Gm45208 – PRA1 family protein in Mus musculus [A0A140LJ36]

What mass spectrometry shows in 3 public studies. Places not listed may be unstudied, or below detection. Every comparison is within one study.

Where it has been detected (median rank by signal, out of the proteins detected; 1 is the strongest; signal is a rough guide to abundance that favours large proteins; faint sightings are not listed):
* striatum: rank 2700 of 6200 (2 studies, 2500 to 2900)

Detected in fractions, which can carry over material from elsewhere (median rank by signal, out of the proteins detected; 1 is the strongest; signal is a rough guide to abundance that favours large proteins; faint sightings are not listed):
* striatum, synaptosomes: rank 2300 of 7800 (1 study)

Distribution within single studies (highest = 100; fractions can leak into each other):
* brain 100, kidney 18, liver 11

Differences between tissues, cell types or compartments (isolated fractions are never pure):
* Mus musculus | kidney vs brain | 5.6× lower (n=2)
* Mus musculus | liver vs brain | 9.1× lower (n=2)